Title: At1g30910, MOSC domain-containing protein in Arabidopsis thaliana [AT1G30910]

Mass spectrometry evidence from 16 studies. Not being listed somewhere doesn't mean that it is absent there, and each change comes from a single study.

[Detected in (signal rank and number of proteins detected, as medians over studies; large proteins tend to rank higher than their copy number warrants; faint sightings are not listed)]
- leaf | no. 1700 of 3700 (1 study)
- seedling | no. 2700 of 5800 (7 studies, 2000 to 4100)
- whole plant | no. 3000 of 6500 (3 studies, 2500 to 4100)
- shoot | no. 3300 of 6100 (2 studies, 3200 to 3500)
- cell suspension culture | no. 3300 of 4800 (1 study)
- root | no. 4200 of 7100 (2 studies, 3600 to 4700)

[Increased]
- 24 h white light vs 0 h (etiolated) [whole seedlings of Arabidopsis thaliana Col-0 grown 3 days in the dark]: 1.7× (n=3)
- 72 h white light vs 0 h (etiolated) [whole seedlings of Arabidopsis thaliana Col-0 grown 3 days in the dark]: 2.3× (n=3)
- 96 h white light vs 0 h (etiolated) [whole seedlings of Arabidopsis thaliana Col-0 grown 3 days in the dark]: 1.9× (n=3)
- carbon starvation vs control with carbon, in atg5 knockout [Arabidopsis thaliana plants]: 1.7× (n=4)
- carbon starvation vs control with carbon, in atg7 knockout [Arabidopsis thaliana plants]: 2.3× (n=4)

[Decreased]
- pNHP1 line vs wild type [leaves of 28-day-old Arabidopsis thaliana plants]: 1.7× (n=3)
- pNHP2 line vs wild type [leaves of 28-day-old Arabidopsis thaliana plants]: 3.2× (n=3)